**Caenorhabditis elegans gst-1 Glutathione S-transferase P [P10299]**

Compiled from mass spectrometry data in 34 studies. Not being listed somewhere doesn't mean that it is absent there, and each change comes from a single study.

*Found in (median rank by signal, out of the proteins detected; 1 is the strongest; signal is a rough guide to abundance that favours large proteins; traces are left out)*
- whole worm | no. 170 of 1400 (1 study)
- embryo | no. 210 of 1900 (1 study)
- whole body | no. 370 of 4900 (10 studies, middle half 280 to 400)
- dauer larva | no. 310 of 3100 (1 study)
- young adult | no. 410 of 4900 (3 studies, 380 to 2800)
- whole organism | no. 420 of 4100 (6 studies, 340 to 640)
- gravid adult | no. 390 of 3400 (1 study)
- L4 larva | no. 470 of 3800 (2 studies, 440 to 500)
- larva | no. 460 of 3300 (1 study)
- whole animal | no. 560 of 4700 (4 studies, 340 to 1500)
- adult worm | no. 440 of 2100 (1 study)
- gonad | no. 640 of 2500 (1 study)
- germline | no. 400 of 720 (1 study)
- intestine | no. 730 of 2100 (1 study)

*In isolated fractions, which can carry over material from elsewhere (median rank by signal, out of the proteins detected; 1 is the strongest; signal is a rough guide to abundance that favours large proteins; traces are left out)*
- whole-animal lysate, insoluble fraction | no. 220 of 2700 (1 study)
- whole-animal lysate, soluble fraction | no. 360 of 4000 (1 study)
- whole animal, insoluble fraction | no. 460 of 3900 (1 study)
- whole animal, polysomes | no. 740 of 2900 (1 study)
- L4 larva, mitochondria | no. 1400 of 5900 (1 study)

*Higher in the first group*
- single whole adult Caenorhabditis elegans worms; adult day 5 vs adult day 1: 1.7x (n=11)
- insoluble fraction of lysate from non-synchronized hsp-17 deletion Caenorhabditis elegans heated at 37 °C; added Sip1 vs no added chaperone: 1.6x (n=4)
- whole day-5 adult Caenorhabditis elegans (smg-1 background strain PD8120) grown at 25°C; D76N β2-microglobulin expression vs control strain: 1.7x (n=3)
- 1-day-old adult Caenorhabditis elegans wild-type worms; cisplatin (300 ug/ml, 6 h) vs untreated: 2x (n=4)

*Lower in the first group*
- insoluble protein aggregates from Caenorhabditis elegans; day 6 vs day 0, wild type: 1.6x (n=3)

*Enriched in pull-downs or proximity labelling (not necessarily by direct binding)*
- anti-PID-1 immunoprecipitations from nongravid adult Caenorhabditis elegans extracts; PID-1 immunoprecipitation from wild type vs from pid-1 mutant: 2.4x (n=4)